Title: MYLK – Myosin light chain kinase, smooth muscle in Bos taurus [Q28824]

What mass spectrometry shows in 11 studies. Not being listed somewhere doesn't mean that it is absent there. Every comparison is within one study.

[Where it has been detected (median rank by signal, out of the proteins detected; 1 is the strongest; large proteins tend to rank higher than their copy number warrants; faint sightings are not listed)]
rumen wall: rank 120 of 560 (1 study)
testis: rank 390 of 4400 (1 study)
kidney: rank 620 of 5200 (1 study)
arcuate nucleus: rank 620 of 4300 (1 study)
submandibular gland: rank 560 of 3100 (1 study)
corpus luteum: rank 580 of 1700 (1 study)
rumen epithelium: rank 1300 of 3000 (1 study)
MDBK cells: rank 1600 of 3100 (1 study)
MDBK cells (Bos taurus with Caprine alphaherpesvirus 1): rank 1700 of 3100 (1 study)
blastocyst: rank 1600 of 2300 (1 study)
granulosa cells: rank 2300 of 4100 (1 study)

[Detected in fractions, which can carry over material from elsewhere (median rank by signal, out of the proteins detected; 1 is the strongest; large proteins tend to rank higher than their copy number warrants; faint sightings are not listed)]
ovarian medulla, decellularized extracellular matrix: rank 80 of 2200 (1 study)
oviduct, decellularized extracellular matrix: rank 120 of 2500 (1 study)
ovarian cortex, decellularized extracellular matrix: rank 170 of 1900 (1 study)
endometrium, decellularized extracellular matrix: rank 440 of 1900 (1 study)

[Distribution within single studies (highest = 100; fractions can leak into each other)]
ovarian medulla decellularized extracellular matrix 100, oviduct decellularized extracellular matrix 66, ovarian cortex decellularized extracellular matrix 39, endometrium decellularized extracellular matrix 9

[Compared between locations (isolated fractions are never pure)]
endometrium vs oviduct — Bos taurus decellularized extracellular matrix — 6.9x lower (n=10)
ovarian cortex vs ovarian medulla — Bos taurus decellularized extracellular matrix — 2.4x lower (n=10)